== pelB – PelB in Pseudomonas aeruginosa [A0A0H2ZC05] ==

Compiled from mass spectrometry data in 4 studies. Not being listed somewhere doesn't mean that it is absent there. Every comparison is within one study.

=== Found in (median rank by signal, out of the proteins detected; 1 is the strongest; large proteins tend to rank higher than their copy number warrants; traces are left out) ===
• pellicle biofilm: #840 of 1800 (1 study)
• cultured cells: #1800 of 3500 (2 studies, 1800 to 1900)

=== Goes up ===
• 24 h carbon starvation (after nitrogen starvation) vs 48 h nitrogen starvation [Pseudomonas aeruginosa UCBPP-PA14 cells in MOPS minimal medium]: 1.7x (n=4)

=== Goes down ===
• nutrient-replete growth vs 48 h nitrogen starvation [Pseudomonas aeruginosa UCBPP-PA14 cells in MOPS minimal medium]: 9.6x (n=4)